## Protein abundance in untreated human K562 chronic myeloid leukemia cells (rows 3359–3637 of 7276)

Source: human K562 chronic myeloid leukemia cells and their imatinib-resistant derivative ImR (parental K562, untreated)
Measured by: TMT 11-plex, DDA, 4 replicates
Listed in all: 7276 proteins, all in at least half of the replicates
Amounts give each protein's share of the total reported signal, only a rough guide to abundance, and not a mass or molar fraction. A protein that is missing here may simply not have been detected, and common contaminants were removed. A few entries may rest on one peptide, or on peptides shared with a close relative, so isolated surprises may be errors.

GCSH (Glycine cleavage system H protein, mitochondrial)	27 ppm
ATP6V0A2 (V-type proton ATPase 116 kDa subunit a 2)	27 ppm
DCTN4 (Dynactin subunit 4)	27 ppm
COG1 (Conserved oligomeric Golgi complex subunit 1)	27 ppm
SLX9 (Ribosome biogenesis protein SLX9 homolog)	27 ppm
VAV1 (Proto-oncogene vav)	27 ppm
ANAPC2 (Anaphase-promoting complex subunit 2)	27 ppm
MLLT1 (Protein ENL)	27 ppm
FLAD1 (FAD synthase)	27 ppm
SLC38A2 (Sodium-coupled neutral amino acid symporter 2)	27 ppm
MAN1B1 (Endoplasmic reticulum mannosyl-oligosaccharide 1,2-alpha-mannosidase)	27 ppm
ENO3 (Beta-enolase)	27 ppm
COL1A1 (Collagen alpha-1(I) chain)	27 ppm
RNF214 (RING finger protein 214)	27 ppm
FN1 (Fibronectin)	27 ppm
TMEM63A (Mechanosensitive cation channel TMEM63A)	27 ppm
GAN (Gigaxonin)	27 ppm
KTI12 (Protein KTI12 homolog)	27 ppm
RACGAP1 (Rac GTPase-activating protein 1)	27 ppm
PDXDC1 (Pyridoxal-dependent decarboxylase domain-containing protein 1)	27 ppm
INTS2 (Integrator complex subunit 2)	27 ppm
TSEN34 (tRNA-splicing endonuclease subunit Sen34)	27 ppm
NAGA (Alpha-N-acetylgalactosaminidase)	27 ppm
DNAJC6 (Auxilin)	27 ppm
CLPTM1L (Lipid scramblase CLPTM1L)	27 ppm
DCUN1D5 (DCN1-like protein 5)	27 ppm
ITGA2B (Integrin alpha-IIb)	27 ppm
FAM3C (Protein FAM3C)	27 ppm
RHOXF2B (Rhox homeobox family member 2B)	27 ppm
SCAMP4 (Secretory carrier-associated membrane protein 4)	27 ppm
CSNK1D (Casein kinase I isoform delta)	27 ppm
TANGO2 (Transport and Golgi organization protein 2 homolog)	27 ppm
CROT (Peroxisomal carnitine O-octanoyltransferase)	27 ppm
PPM1H (Protein phosphatase 1H)	27 ppm
DHX57 (Putative ATP-dependent RNA helicase DHX57)	27 ppm
ERCC6L (DNA excision repair protein ERCC-6-like)	27 ppm
HSD17B8 ((3R)-3-hydroxyacyl-CoA dehydrogenase)	27 ppm
PIGK (GPI-anchor transamidase)	27 ppm
GMIP (GEM-interacting protein)	27 ppm
GTPBP10 (GTP-binding protein 10)	27 ppm
CD58 (Lymphocyte function-associated antigen 3)	27 ppm
FMR1 (Fragile X messenger ribonucleoprotein 1)	27 ppm
YIPF5 (Protein YIPF5)	27 ppm
TMEM201 (Transmembrane protein 201)	27 ppm
ALG5 (Dolichyl-phosphate beta-glucosyltransferase)	27 ppm
SSBP3 (Single-stranded DNA-binding protein 3)	27 ppm
TSC2 (Tuberin)	27 ppm
LCMT1 (Leucine carboxyl methyltransferase 1)	27 ppm
SLC7A1 (High affinity cationic amino acid transporter 1)	27 ppm
RFC3 (Replication factor C subunit 3)	26 ppm
CTDP1 (RNA polymerase II subunit A C-terminal domain phosphatase)	26 ppm
POTEI (POTE ankyrin domain family member I)	26 ppm
MORF4L2 (Mortality factor 4-like protein 2)	26 ppm
YIF1A (Protein YIF1A)	26 ppm
GNPDA2 (Glucosamine-6-phosphate deaminase 2)	26 ppm
PTPN12 (Tyrosine-protein phosphatase non-receptor type 12)	26 ppm
DOK3 (Docking protein 3)	26 ppm
PYM1 (Partner of Y14 and mago)	26 ppm
SCML2 (Sex comb on midleg-like protein 2)	26 ppm
TBK1 (Serine/threonine-protein kinase TBK1)	26 ppm
CNOT2 (CCR4-NOT transcription complex subunit 2)	26 ppm
ZNF800 (Zinc finger protein 800)	26 ppm
DGKZ (Diacylglycerol kinase zeta)	26 ppm
KDM5A (Lysine-specific demethylase 5A)	26 ppm
SP100 (Nuclear autoantigen Sp-100)	26 ppm
HMG20A (High mobility group protein 20A)	26 ppm
MECP2 (Methyl-CpG-binding protein 2)	26 ppm
COLGALT2 (Procollagen galactosyltransferase 2)	26 ppm
NSMAF (Protein FAN)	26 ppm
POLR3B (DNA-directed RNA polymerase III subunit RPC2)	26 ppm
SLC12A6 (Solute carrier family 12 member 6)	26 ppm
RABGGTA (Geranylgeranyl transferase type-2 subunit alpha)	26 ppm
SPECC1 (Cytospin-B)	26 ppm
STRIP1 (Striatin-interacting protein 1)	26 ppm
HECTD4 (Probable E3 ubiquitin-protein ligase HECTD4)	26 ppm
EXOC5 (Exocyst complex component 5)	26 ppm
TLE3 (Transducin-like enhancer protein 3)	26 ppm
HEATR5B (HEAT repeat-containing protein 5B)	26 ppm
BSDC1 (BSD domain-containing protein 1)	26 ppm
KIF15 (Kinesin-like protein KIF15)	26 ppm
ECM1 (Extracellular matrix protein 1)	26 ppm
PIK3C3 (Phosphatidylinositol 3-kinase catalytic subunit type 3)	26 ppm
BLTP3A (Bridge-like lipid transfer protein family member 3A)	26 ppm
IST1 (IST1 homolog)	26 ppm
HIRIP3 (HIRA-interacting protein 3)	26 ppm
CYP20A1 (Cytochrome P450 20A1)	26 ppm
PRPF39 (Pre-mRNA-processing factor 39)	26 ppm
DAXX (Death domain-associated protein 6)	26 ppm
CD274 (Programmed cell death 1 ligand 1)	26 ppm
CHML (Rab proteins geranylgeranyltransferase component A 2)	26 ppm
MRPL16 (Large ribosomal subunit protein uL16m)	26 ppm
CCNY (Cyclin-Y)	26 ppm
MRPS23 (Small ribosomal subunit protein mS23)	26 ppm
TTF2 (Transcription termination factor 2)	26 ppm
MED17 (Mediator of RNA polymerase II transcription subunit 17)	26 ppm
CISD1 (CDGSH iron-sulfur domain-containing protein 1)	26 ppm
POFUT1 (GDP-fucose protein O-fucosyltransferase 1)	26 ppm
CDCA5 (Sororin)	26 ppm
RTF2 (Replication termination factor 2)	26 ppm
DOCK7 (Dedicator of cytokinesis protein 7)	26 ppm
ATAD2 (ATPase family AAA domain-containing protein 2)	26 ppm
SPTB (Spectrin beta chain, erythrocytic)	26 ppm
HIGD1A (HIG1 domain family member 1A, mitochondrial)	26 ppm
CGGBP1 (CGG triplet repeat-binding protein 1)	26 ppm
NCOA7 (Nuclear receptor coactivator 7)	26 ppm
LPCAT1 (Lysophosphatidylcholine acyltransferase 1)	26 ppm
VPS33B (Vacuolar protein sorting-associated protein 33B)	26 ppm
ILVBL (2-hydroxyacyl-CoA lyase 2)	25 ppm
PPP2R1B (Serine/threonine-protein phosphatase 2A 65 kDa regulatory subunit A beta isoform)	25 ppm
RPL7L1 (Ribosomal protein uL30-like)	25 ppm
NOP9 (Nucleolar protein 9)	25 ppm
KDM2A (Lysine-specific demethylase 2A)	25 ppm
TRAPPC13 (Trafficking protein particle complex subunit 13)	25 ppm
KDM5B (Lysine-specific demethylase 5B)	25 ppm
URI1 (Unconventional prefoldin RPB5 interactor 1)	25 ppm
ZFP91 (E3 ubiquitin-protein ligase ZFP91)	25 ppm
TAF6 (Transcription initiation factor TFIID subunit 6)	25 ppm
TRIP12 (E3 ubiquitin-protein ligase TRIP12)	25 ppm
CREG1 (Protein CREG1)	25 ppm
PHF14 (PHD finger protein 14)	25 ppm
USP22 (Ubiquitin carboxyl-terminal hydrolase 22)	25 ppm
EEFSEC (Selenocysteine-specific elongation factor)	25 ppm
ACSF3 (Malonate--CoA ligase ACSF3, mitochondrial)	25 ppm
BCAP29 (B-cell receptor-associated protein 29)	25 ppm
CBX8 (Chromobox protein homolog 8)	25 ppm
FYTTD1 (UAP56-interacting factor)	25 ppm
PAXBP1 (PAX3- and PAX7-binding protein 1)	25 ppm
COPS5 (COP9 signalosome complex subunit 5)	25 ppm
GATAD2B (Transcriptional repressor p66-beta)	25 ppm
USP28 (Ubiquitin carboxyl-terminal hydrolase 28)	25 ppm
MYL1 (Myosin light chain 1/3, skeletal muscle isoform)	25 ppm
WEE1 (Wee1-like protein kinase)	25 ppm
MED15 (Mediator of RNA polymerase II transcription subunit 15)	25 ppm
GTF2B (Transcription initiation factor IIB)	25 ppm
GALNT5 (Polypeptide N-acetylgalactosaminyltransferase 5)	25 ppm
NIF3L1 (NIF3-like protein 1)	25 ppm
LENG9 (Leukocyte receptor cluster member 9)	25 ppm
LTBP1 (Latent-transforming growth factor beta-binding protein 1)	25 ppm
KYAT1 (Kynurenine--oxoglutarate transaminase 1)	25 ppm
DNAJC14 (DnaJ homolog subfamily C member 14)	25 ppm
MSI2 (RNA-binding protein Musashi homolog 2)	25 ppm
KATNA1 (Katanin p60 ATPase-containing subunit A1)	25 ppm
XPO4 (Exportin-4)	25 ppm
UBL5 (Ubiquitin-like protein 5)	25 ppm
RPUSD2 (Pseudouridylate synthase RPUSD2)	25 ppm
PTPRS (Receptor-type tyrosine-protein phosphatase S)	25 ppm
GTF3C2 (General transcription factor 3C polypeptide 2)	25 ppm
EXOG (Nuclease EXOG, mitochondrial)	25 ppm
NDUFS8 (NADH dehydrogenase [ubiquinone] iron-sulfur protein 8, mitochondrial)	25 ppm
GAGE1 (G antigen 1)	25 ppm
TRAPPC12 (Trafficking protein particle complex subunit 12)	25 ppm
SCLY (Selenocysteine lyase)	25 ppm
TACO1 (Translational activator of cytochrome c oxidase 1)	25 ppm
ANKFY1 (Rabankyrin-5)	25 ppm
TBC1D10B (TBC1 domain family member 10B)	25 ppm
CCDC93 (Coiled-coil domain-containing protein 93)	25 ppm
RSL24D1 (Probable ribosome biogenesis protein RLP24)	25 ppm
CFAP20 (Cilia- and flagella-associated protein 20)	25 ppm
CYRIA (CYFIP-related Rac1 interactor A)	25 ppm
SMG9 (Nonsense-mediated mRNA decay factor SMG9)	25 ppm
PLXNB2 (Plexin-B2)	25 ppm
TMEM106B (Transmembrane protein 106B)	25 ppm
AP3S1 (AP-3 complex subunit sigma-1)	25 ppm
INPP1 (Inositol polyphosphate 1-phosphatase)	25 ppm
MCCC1 (Methylcrotonoyl-CoA carboxylase subunit alpha, mitochondrial)	25 ppm
NAGK (N-acetyl-D-glucosamine kinase)	25 ppm
CC2D1B (Coiled-coil and C2 domain-containing protein 1B)	25 ppm
PRCC (Proline-rich protein PRCC)	25 ppm
CDK4 (Cyclin-dependent kinase 4)	25 ppm
NOPCHAP1 (NOP protein chaperone 1)	25 ppm
QRICH1 (Transcriptional regulator QRICH1)	25 ppm
HRC (Sarcoplasmic reticulum histidine-rich calcium-binding protein)	25 ppm
CHAF1A (Chromatin assembly factor 1 subunit A)	25 ppm
MYO19 (Unconventional myosin-XIX)	25 ppm
GHDC (GH3 domain-containing protein)	25 ppm
HSDL1 (Inactive hydroxysteroid dehydrogenase-like protein 1)	25 ppm
EP300 (Histone acetyltransferase p300)	25 ppm
ADO (2-aminoethanethiol dioxygenase)	25 ppm
LIMD1 (LIM domain-containing protein 1)	25 ppm
SUZ12 (Polycomb protein SUZ12)	24 ppm
RGS12 (Regulator of G-protein signaling 12)	24 ppm
EGLN1 (Egl nine homolog 1)	24 ppm
EFL1 (Elongation factor-like GTPase 1)	24 ppm
VARS2 (Valine--tRNA ligase, mitochondrial)	24 ppm
DDX28 (Probable ATP-dependent RNA helicase DDX28)	24 ppm
YTHDC2 (3'-5' RNA helicase YTHDC2)	24 ppm
PRKCI (Protein kinase C iota type)	24 ppm
RSBN1L (Lysine-specific demethylase RSBN1L)	24 ppm
EP400 (E1A-binding protein p400)	24 ppm
TAX1BP1 (Tax1-binding protein 1)	24 ppm
TIMM17A (Mitochondrial import inner membrane translocase subunit Tim17-A)	24 ppm
TRMT112 (Multifunctional methyltransferase subunit TRM112-like protein)	24 ppm
EAF1 (ELL-associated factor 1)	24 ppm
NKAP (NF-kappa-B-activating protein)	24 ppm
TTC12 (Tetratricopeptide repeat protein 12)	24 ppm
PLS1 (Plastin-1)	24 ppm
RPF1 (Ribosome production factor 1)	24 ppm
WWC2 (Protein WWC2)	24 ppm
SMC5 (Structural maintenance of chromosomes protein 5)	24 ppm
GPRIN1 (G protein-regulated inducer of neurite outgrowth 1)	24 ppm
VPS51 (Vacuolar protein sorting-associated protein 51 homolog)	24 ppm
TMEM38B (Trimeric intracellular cation channel type B)	24 ppm
MYO9B (Unconventional myosin-IXb)	24 ppm
GALC (Galactocerebrosidase)	24 ppm
CEP131 (Centrosomal protein of 131 kDa)	24 ppm
GSK3B (Glycogen synthase kinase-3 beta)	24 ppm
NFATC2IP (NFATC2-interacting protein)	24 ppm
CNOT6L (CCR4-NOT transcription complex subunit 6-like)	24 ppm
DYNLRB1 (Dynein light chain roadblock-type 1)	24 ppm
SRI (Sorcin)	24 ppm
TEX264 (Testis-expressed protein 264)	24 ppm
LNPK (Endoplasmic reticulum junction formation protein lunapark)	24 ppm
BAG4 (BAG family molecular chaperone regulator 4)	24 ppm
ACTR1B (Beta-centractin)	24 ppm
RBM5 (RNA-binding protein 5)	24 ppm
IREB2 (Iron-responsive element-binding protein 2)	24 ppm
UIMC1 (BRCA1-A complex subunit RAP80)	24 ppm
DCAF1 (DDB1- and CUL4-associated factor 1)	24 ppm
RPL26L1 (Ribosomal protein uL24-like)	24 ppm
ARID2 (AT-rich interactive domain-containing protein 2)	24 ppm
SPNS1 (Protein spinster homolog 1)	24 ppm
LEMD2 (LEM domain-containing protein 2)	24 ppm
BPTF (Nucleosome-remodeling factor subunit BPTF)	24 ppm
ATP5PD (ATP synthase peripheral stalk subunit d, mitochondrial)	24 ppm
HS1BP3 (HCLS1-binding protein 3)	24 ppm
PCID2 (PCI domain-containing protein 2)	24 ppm
STK38 (Serine/threonine-protein kinase 38)	24 ppm
SRP9 (Signal recognition particle 9 kDa protein)	24 ppm
ATG2A (Autophagy-related protein 2 homolog A)	24 ppm
RPS29 (Small ribosomal subunit protein uS14)	24 ppm
RBM7 (RNA-binding protein 7)	24 ppm
RAPGEF6 (Rap guanine nucleotide exchange factor 6)	24 ppm
JUNB (Transcription factor JunB)	24 ppm
TSC22D2 (TSC22 domain family protein 2)	24 ppm
RNF213 (E3 ubiquitin-protein ligase RNF213)	24 ppm
NMRAL1 (NmrA-like family domain-containing protein 1)	24 ppm
CMSS1 (Protein CMSS1)	24 ppm
PPP3R1 (Calcineurin subunit B type 1)	24 ppm
SUPT4H1 (Transcription elongation factor SPT4)	24 ppm
UBAC2 (Ubiquitin-associated domain-containing protein 2)	24 ppm
PPP2R5C (Serine/threonine-protein phosphatase 2A 56 kDa regulatory subunit gamma isoform)	24 ppm
CFH (Complement factor H)	24 ppm
PEX6 (Peroxisomal ATPase PEX6)	24 ppm
MRPL23 (Large ribosomal subunit protein uL23m)	24 ppm
NOA1 (Nitric oxide-associated protein 1)	24 ppm
RAB9A (Ras-related protein Rab-9A)	24 ppm
PSME2 (Proteasome activator complex subunit 2)	24 ppm
TCF12 (Transcription factor 12)	23 ppm
RELN (Reelin)	23 ppm
RAB27B (Ras-related protein Rab-27B)	23 ppm
GPD1L (Glycerol-3-phosphate dehydrogenase 1-like protein)	23 ppm
TBC1D13 (TBC1 domain family member 13)	23 ppm
TMED1 (Transmembrane emp24 domain-containing protein 1)	23 ppm
VPS39 (Vam6/Vps39-like protein)	23 ppm
CC2D1A (Coiled-coil and C2 domain-containing protein 1A)	23 ppm
RBM19 (Probable RNA-binding protein 19)	23 ppm
DYNLT1 (Dynein light chain Tctex-type 1)	23 ppm
ANO10 (Anoctamin-10)	23 ppm
CCDC43 (Coiled-coil domain-containing protein 43)	23 ppm
ADI1 (Acireductone dioxygenase)	23 ppm
DIS3L2 (DIS3-like exonuclease 2)	23 ppm
AMY1A	23 ppm
RABAC1 (Prenylated Rab acceptor protein 1)	23 ppm
ARL2 (ADP-ribosylation factor-like protein 2)	23 ppm
HDAC3 (Histone deacetylase 3)	23 ppm
DMD (Dystrophin)	23 ppm
OBSL1 (Obscurin-like protein 1)	23 ppm
PBX2 (Pre-B-cell leukemia transcription factor 2)	23 ppm
COPS6 (COP9 signalosome complex subunit 6)	23 ppm
UEVLD (Ubiquitin-conjugating enzyme E2 variant 3)	23 ppm
WDR7 (WD repeat-containing protein 7)	23 ppm
FNTA (Protein farnesyltransferase/geranylgeranyltransferase type-1 subunit alpha)	23 ppm
RNGTT (mRNA-capping enzyme)	23 ppm
DSG2 (Desmoglein-2)	23 ppm
BRPF1 (Peregrin)	23 ppm
RBL1 (Retinoblastoma-like protein 1)	23 ppm
HMOX2 (Heme oxygenase 2)	23 ppm
QRSL1 (Glutamyl-tRNA(Gln) amidotransferase subunit A, mitochondrial)	23 ppm
DYNC1LI2 (Cytoplasmic dynein 1 light intermediate chain 2)	23 ppm